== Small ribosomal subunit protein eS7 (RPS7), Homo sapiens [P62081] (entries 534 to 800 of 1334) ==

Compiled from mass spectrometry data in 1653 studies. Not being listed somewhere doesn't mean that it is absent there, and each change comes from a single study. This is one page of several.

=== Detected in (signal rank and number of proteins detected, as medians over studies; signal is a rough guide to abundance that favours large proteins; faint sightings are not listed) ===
ReN-derived astrocytes [#290 of 2300 (1 study)]
monocytes [#320 of 2900 (4 studies, 160 to 470)]
ventricular zone [#310 of 2600 (1 study)]
iPSC-derived myoblasts [#460 of 5700 (1 study)]
hCMEC/D3 cells [#450 of 5500 (2 studies, 380 to 520)]
Tig120 fibroblasts [#360 of 3500 (1 study)]
UPMM3 cells [#350 of 3200 (1 study)]
breast tumor [#350 of 3200 (9 studies, middle half 240 to 500)]
92-1 cells [#330 of 2900 (1 study)]
transplanted colon organoids [#420 of 4700 (1 study)]
CD4+CCR6+ T cells [#440 of 5000 (1 study)]
skull [#400 of 4200 (2 studies, 200 to 610)]
PC-3 and PC-3M cells [#320 of 2600 (1 study)]
PL45 cells [#310 of 2500 (1 study)]
skeletal muscle organoids [#190 of 920 (1 study)]
MOLT-16 cells [#360 of 3400 (1 study)]
adrenal gland [#500 of 6300 (3 studies, 150 to 770)]
N/TERT-1 keratinocytes [#520 of 6900 (1 study)]
oral squamous cell carcinoma tissue [#260 of 1700 (1 study)]
monocyte-derived macrophages [#400 of 3900 (10 studies, middle half 380 to 520)]
ACHN cells [#370 of 3400 (1 study)]
pericytes [#510 of 6500 (1 study)]
AC16 cells (Homo sapiens with Severe acute respiratory syndrome coronavirus 2) [#420 of 4400 (1 study)]
bile duct [#340 of 2800 (2 studies, 270 to 410)]
iPSC-derived astrocytes (Homo sapiens with JC polyomavirus) [#560 of 7600 (1 study)]
Caki-2 cells [#300 of 2100 (2 studies, 200 to 390)]
coronary artery smooth muscle cells [#390 of 3600 (2 studies, 250 to 530)]
SUP-T1 cells [#340 of 2700 (2 studies, 210 to 460)]
pancreatic islets [#440 of 4700 (3 studies, 120 to 690)]
AsPC-1 cells [#410 of 4000 (3 studies, 270 to 470)]
HPAC cells [#320 of 2400 (3 studies, 170 to 410)]
Purkinje cells [#380 of 3400 (1 study)]
Expi293F cells [#380 of 3400 (1 study)]
kidney tubular epithelial cells [#630 of 9200 (1 study)]
brown adipocytes [#370 of 3100 (1 study)]
air-liquid interface bronchial epithelial cultures (Homo sapiens with Rhinovirus C) [#290 of 1900 (1 study)]
retina [#430 of 4100 (2 studies, 380 to 480)]
ABC-1 cells [#380 of 3300 (1 study)]
BT12 cells [#320 of 2400 (1 study)]
induced regulatory T cells [#400 of 3500 (1 study)]
HPAF-II cells [#420 of 3800 (2 studies, 350 to 480)]
1411H cells [#310 of 2100 (1 study)]
cortical plate [#340 of 2600 (1 study)]
Hs 766T cells [#330 of 2400 (2 studies, 130 to 530)]
hepatocytes [#400 of 3500 (7 studies, 290 to 700)]
LGG275 astrocytoma cells [#490 of 5300 (1 study)]
ovarian carcinoma [#450 of 4400 (1 study)]
HFFF-TERT fibroblasts [#560 of 6900 (2 studies, 420 to 710)]
HFFF-TERT fibroblasts (Homo sapiens with Vaccinia virus) [#570 of 6900 (2 studies, 460 to 670)]
RPTEC/TERT1 cells [#400 of 3300 (2 studies, 320 to 480)]
mesangial cells [#570 of 6800 (1 study)]
skull bone marrow [#460 of 4300 (1 study)]
placental villi [#400 of 3200 (1 study)]
endometrium [#440 of 4000 (1 study)]
KBM-7 cells [#610 of 7500 (1 study)]
LNCaP-abl cells [#300 of 1900 (1 study)]
Capan-2 cells [#340 of 2400 (3 studies, 170 to 530)]
amnion [#320 of 2100 (1 study)]
Hs 578T cells [#530 of 5600 (2 studies, 140 to 920)]
CCRF-CEM cells [#430 of 3600 (1 study)]
OMM2.3 cells [#410 of 3300 (1 study)]
intracellular in epithelial cells (Pseudomonas aeruginosa with Homo sapiens) [#460 of 4200 (1 study)]
HFFF2 cells (Homo sapiens with Human betaherpesvirus 5) [#590 of 6800 (1 study)]
RMG-1 cells [#360 of 2500 (1 study)]
oral squamous cell carcinoma [#480 of 4600 (1 study)]
pluripotent stem cell-derived neurons [#460 of 4100 (1 study)]
embryo [#250 of 1200 (1 study)]
MKN45 cells [#360 of 2400 (1 study)]
mature monocyte-derived dendritic cells [#440 of 3800 (1 study)]
cartilage chondrocytes [#400 of 3100 (1 study)]
neuroblastoma cells [#450 of 3800 (1 study)]
glioblastoma tumor [#410 of 3100 (1 study)]
BT-20 cells [#570 of 6000 (2 studies, 97 to 1000)]
lymph node [#330 of 2000 (1 study)]
HK-2 cells (Homo sapiens with Severe acute respiratory syndrome coronavirus 2) [#490 of 4300 (1 study)]
Huh7 cells (Homo sapiens with Poliovirus) [#310 of 1800 (1 study)]
ileal surface epithelium [#240 of 1100 (1 study)]
iPSC-derived neural stem cells (Homo sapiens with Zika virus) [#290 of 1500 (1 study)]
LM3 cells [#540 of 5300 (1 study)]
endothelial cells [#380 of 2700 (2 studies, 260 to 510)]
hepatocyte spheroids [#420 of 3200 (3 studies, 220 to 590)]
lung [#430 of 3200 (10 studies, middle half 270 to 860)]
RPMI-8226 cells [#530 of 4900 (3 studies, 75 to 600)]
UPMM2 cells [#410 of 3000 (1 study)]
LN-229 cells [#340 of 2000 (2 studies, 270 to 400)]
NB1 cells [#690 of 8300 (2 studies, 100 to 1300)]
MEL202 R625G-DEG cells [#680 of 7900 (1 study)]
iPSC-derived microglia [#530 of 4800 (4 studies, 320 to 840)]
D283 Med cells [#750 of 9600 (1 study)]
choroid plexus organoids [#610 of 6300 (1 study)]
iPSC-derived neuronal cells [#670 of 7600 (1 study)]
left ventricle [#540 of 5000 (5 studies, 370 to 1600)]
ECRF24 cells [#440 of 3300 (1 study)]
colorectal cancer organoids [#530 of 4600 (4 studies, 200 to 810)]
frontal lobe [#420 of 3000 (1 study)]
maternal-fetal contact region [#270 of 1200 (1 study)]
RERF-LC-KJ cells [#450 of 3300 (1 study)]
A549 cells (Homo sapiens with Simian adenovirus Y25 with Severe acute respiratory syndrome coronavirus 2) [#630 of 6400 (1 study)]
thoracic aorta [#650 of 6800 (1 study)]
intervertebral disc [#300 of 1400 (1 study)]
BT-474 cells [#610 of 5800 (4 studies, 110 to 1200)]
peripheral blood mononuclear cells [#620 of 5900 (5 studies, 190 to 1200)]
liver [#550 of 4700 (21 studies, middle half 410 to 700)]
SW48 cells [#470 of 3400 (1 study)]
RC-K8 cells [#710 of 7800 (1 study)]
induced neurons [#620 of 5900 (5 studies, 290 to 3500)]
placental villi (Homo sapiens with Zika virus) [#460 of 3200 (1 study)]
SW1710 cells [#410 of 2500 (1 study)]
UMRC-2 cells [#400 of 2400 (1 study)]
iPSC-derived neural stem cells [#320 of 1500 (1 study)]
Panc 10.05 cells [#600 of 5500 (1 study)]
kidney organoids [#510 of 3800 (2 studies, 490 to 530)]
epidermis [#310 of 1400 (4 studies, 220 to 410)]
primary hepatocytes [#580 of 4900 (3 studies, 340 to 610)]
alveolar type 2 epithelial cells [#420 of 2600 (1 study)]
bone marrow stromal stem cells [#500 of 3700 (1 study)]
C-33 A cells [#310 of 1400 (1 study)]
SNU-C5 cells (Homo sapiens with Escherichia coli) [#800 of 9100 (1 study)]
Patu-T cells [#440 of 2800 (1 study)]
midbrain organoids [#560 of 4400 (2 studies, 400 to 720)]
bone marrow stromal cells [#450 of 2800 (2 studies, 440 to 470)]
P12-ICHIKAWA cells [#490 of 3300 (1 study)]
HSB-2 cells [#500 of 3300 (1 study)]
EBC-1 cells [#610 of 5000 (2 studies, 300 to 910)]
A-498 cells [#630 of 5300 (2 studies, 380 to 890)]
articular cartilage [#540 of 3800 (2 studies, 350 to 720)]
liver spheroids [#530 of 3700 (2 studies, 240 to 810)]
2-cell embryo [#680 of 6100 (1 study)]
skeletal muscle myotubes [#510 of 3400 (2 studies, 230 to 790)]
SNU-C5 cells [#790 of 8000 (1 study)]
NUGC-4 cells [#430 of 2300 (1 study)]
HCA2 fibroblasts [#390 of 2000 (1 study)]
PEER cells [#520 of 3400 (1 study)]
mammary gland [#280 of 950 (1 study)]
ascending colon [#430 of 2300 (1 study)]
ARPE-19 cells [#730 of 6600 (2 studies, 260 to 1200)]
HPB-ALL cells [#520 of 3200 (1 study)]
UPMD2 cells [#520 of 3200 (1 study)]
mature monocyte-derived dendritic cells (Homo sapiens with human herpesvirus 2) [#570 of 3800 (1 study)]
giant cell tumor of bone cells [#780 of 7000 (1 study)]
NCI-H292 cells [#420 of 2000 (1 study)]
BT-549 cells [#710 of 5900 (4 studies, 170 to 1100)]
umbilical cord blood [#440 of 2200 (1 study)]
Flp-In T-REx 293 cells [#850 of 8300 (1 study)]
sonicate fluid [#490 of 2700 (1 study)]
3D intestinal model (Homo sapiens with Entamoeba histolytica) [#330 of 1200 (1 study)]
pericytes (Homo sapiens with Human immunodeficiency virus 1 with Severe acute respiratory syndrome coronavirus 2) [#760 of 6500 (1 study)]
duodenum [#350 of 1300 (2 studies, 200 to 490)]
prostate tumor xenograft [#370 of 1500 (1 study)]
HFF cells infected with parasites (Toxoplasma gondii with Homo sapiens) [#610 of 4000 (1 study)]
sensorimotor cortex [#540 of 3200 (1 study)]
BxPC-3 cells [#560 of 3300 (3 studies, 280 to 570)]
LOUCY cells [#580 of 3600 (1 study)]
intestine [#470 of 2400 (2 studies, 38 to 910)]
fibroblasts (Homo sapiens with Human betaherpesvirus 5) [#810 of 6900 (1 study)]
reticulocytes [#330 of 1200 (1 study)]
urinary bladder [#540 of 3100 (2 studies, 370 to 720)]
MDA-MB-231-LM2 cells [#740 of 5600 (1 study)]
Hep3B2.1-7 cells [#810 of 6600 (1 study)]
ALL-SIL cells [#570 of 3300 (1 study)]
VM-Cub-1 cells [#490 of 2400 (1 study)]
3D intestinal model [#330 of 1100 (1 study)]
cortex-derived Silk-Ovarioids [#240 of 580 (1 study)]
HFFF2 cells [#820 of 6700 (1 study)]
tonsil [#600 of 3600 (2 studies, 440 to 760)]
A549-hACE2 cells (Homo sapiens with Severe acute respiratory syndrome coronavirus 2) [#820 of 6700 (1 study)]
iPSC-derived neural stem cells (Homo sapiens with Dengue virus) [#390 of 1500 (1 study)]
glomeruli [#630 of 3800 (2 studies, 430 to 820)]
gastric tumor tissue immune cells [#410 of 1600 (1 study)]
RD cells (Homo sapiens with Enterovirus A71) [#520 of 2600 (1 study)]
MCF7 and T47D cells [#870 of 7400 (1 study)]
middle temporal gyrus [#580 of 3200 (1 study)]
lung microvascular endothelial cells [#690 of 4600 (1 study)]
MRC-5 cells (Homo sapiens with Simian adenovirus Y25 with Severe acute respiratory syndrome coronavirus 2) [#780 of 5900 (1 study)]
ileum [#610 of 3500 (1 study)]
A549-hACE2 cells [#840 of 6700 (1 study)]
differentiated neurons [#580 of 3200 (1 study)]
KARPAS-45 cells [#600 of 3400 (1 study)]
SW1990 cells [#860 of 7000 (1 study)]
gingival crevicular fluid (Homo sapiens with microbial community) [#520 of 2500 (1 study)]
THP-1 macrophages (Homo sapiens with Vaccinia virus) [#890 of 7200 (1 study)]
HFFF-TERT fibroblasts (Homo sapiens with Human betaherpesvirus 5) [#880 of 7000 (2 studies, 600 to 1200)]
subcutaneous adipose tissue [#660 of 3900 (3 studies, 490 to 730)]
colon mucosa [#650 of 3700 (4 studies, 420 to 1100)]
cerebral cortex [#720 of 4600 (6 studies, 91 to 1500)]
breast [#500 of 2300 (6 studies, 320 to 1100)]
muscle-tendon tissue [#580 of 3000 (1 study)]
pericytes (Homo sapiens with Severe acute respiratory syndrome coronavirus 2) [#860 of 6500 (1 study)]
trophoblast stem cells [#770 of 5200 (2 studies, 61 to 1500)]
EA.hy926 cells [#940 of 7900 (2 studies, 320 to 1600)]
right atrium [#770 of 5200 (2 studies, 730 to 820)]
brainstem [#680 of 4000 (1 study)]
patient-derived tumoroids [#880 of 6600 (1 study)]
GSC456 glioblastoma stem cells [#900 of 7000 (1 study)]
pancreatic stroma [#480 of 2000 (1 study)]
NCI-H1568 cells [#920 of 7200 (1 study)]
distal colon [#430 of 1600 (1 study)]
heart left ventricle [#810 of 5500 (3 studies, 400 to 1200)]
HCT-15 cells [#840 of 5900 (2 studies, 210 to 1500)]
endometrial organoids [#360 of 1100 (1 study)]
monocyte-derived dendritic cells [#510 of 2100 (1 study)]
embryoid bodies [#940 of 7200 (1 study)]
craniopharyngioma [#670 of 3600 (1 study)]
CHP-212 cells [#490 of 1900 (1 study)]
metastatic tumor [#510 of 2100 (1 study)]
osteosarcoma cells [#940 of 7100 (1 study)]
proximal colon [#440 of 1600 (1 study)]
coronary artery [#340 of 880 (1 study)]
trophectoderm stem cells [#620 of 3000 (1 study)]
dermal interstitial fluid [#410 of 1300 (1 study)]
small intestine epithelium [#340 of 890 (1 study)]
SiHa cells [#440 of 1400 (1 study)]
cerebellar cortex [#390 of 1100 (2 studies, 140 to 650)]
skin [#500 of 1900 (16 studies, middle half 320 to 690)]
glomerulus [#500 of 1800 (4 studies, 340 to 540)]
thyroid [#520 of 1900 (3 studies, 160 to 620)]
acute myeloid leukemia cells [#770 of 4300 (1 study)]
tumor [#930 of 6200 (1 study)]
left atrium [#860 of 5300 (1 study)]
HCCLM3 cells [#900 of 5800 (1 study)]
medulla-derived Silk-Ovarioids [#290 of 580 (1 study)]
adipocytes [#730 of 3700 (2 studies, 700 to 750)]
skin-derived mast cells [#760 of 4100 (1 study)]
neural retina [#340 of 810 (1 study)]
tear fluid [#620 of 2700 (6 studies, 390 to 1500)]
pancreatic ductal adenocarcinoma cells [#460 of 1400 (1 study)]
breast lobules [#360 of 900 (1 study)]
carotid artery [#560 of 2200 (1 study)]
BEAS-2B cells [#610 of 2500 (3 studies, 180 to 1100)]
mature scar [#460 of 1400 (1 study)]
interventricular septum [#900 of 5400 (1 study)]
fibroblastic foci [#540 of 2000 (2 studies, 410 to 680)]
internal thoracic artery endothelial cells [#670 of 3000 (1 study)]
pancreatic tumor epithelium [#690 of 3200 (1 study)]
carotid atherosclerotic plaque [#680 of 3000 (2 studies, 640 to 710)]
thrombus [#590 of 2300 (1 study)]
brain [#840 of 4700 (5 studies, 91 to 1400)]
osteoblasts [#1000 of 7100 (1 study)]
lung alveoli [#510 of 1700 (1 study)]
SNU-423 cells [#1000 of 6600 (1 study)]
meninges [#660 of 2800 (2 studies, 630 to 680)]
proximal tubular epithelial cells [#1000 of 6400 (1 study)]
iPSC-derived cortical neurons [#930 of 5500 (2 studies, 320 to 1500)]
neutrophils [#700 of 3000 (4 studies, 500 to 1200)]
pancreatic tumor [#910 of 5100 (4 studies, 160 to 1500)]
heart [#760 of 3500 (4 studies, 630 to 780)]
myospheres [#640 of 2500 (1 study)]
vestibular schwannoma [#300 of 530 (1 study)]
skin dermal-epidermal junction [#390 of 920 (1 study)]
pleura [#970 of 5500 (1 study)]
placenta [#520 of 1600 (3 studies, 500 to 650)]
visceral adipose tissue [#640 of 2400 (2 studies, 600 to 670)]
kidney cortex [#730 of 3100 (3 studies, 120 to 970)]
PANC-1 and stellate cell co-culture [#620 of 2200 (1 study)]
MCF7-TR cells [#480 of 1300 (1 study)]
gastric tumor tissue [#520 of 1500 (1 study)]
peripheral blood leukocytes [#870 of 4100 (1 study)]
olfactory bulb [#750 of 3000 (2 studies, 410 to 1100)]
prostate [#700 of 2500 (4 studies, 270 to 930)]
HCC38 cells [#430 of 960 (1 study)]
arterial media [#360 of 670 (1 study)]
prefrontal cortex [#1000 of 5000 (2 studies, 800 to 1200)]
sputum [#670 of 2200 (2 studies, 400 to 930)]
lymphoblastoid cells [#870 of 3600 (2 studies, 370 to 1400)]
femoral artery [#880 of 3600 (1 study)]
urothelial tumoroids [#900 of 3800 (1 study)]
lung airway cells [#560 of 1500 (1 study)]